## CTHT_0006080 (Mitochondrial heat shock protein 60-like protein) in Chaetomium thermophilum [G0RYB3]

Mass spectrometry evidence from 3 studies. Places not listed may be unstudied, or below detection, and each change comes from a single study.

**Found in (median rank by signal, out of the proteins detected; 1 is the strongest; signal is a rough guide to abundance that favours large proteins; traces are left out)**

* mycelium — rank 2 of 3700 (1 study)
* cultured cells — rank 15 of 5000 (1 study)

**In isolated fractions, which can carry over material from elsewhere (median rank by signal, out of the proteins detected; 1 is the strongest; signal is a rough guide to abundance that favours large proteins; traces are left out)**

* cultured cells, high-molecular-weight SEC fractions — rank 6 of 3000 (1 study)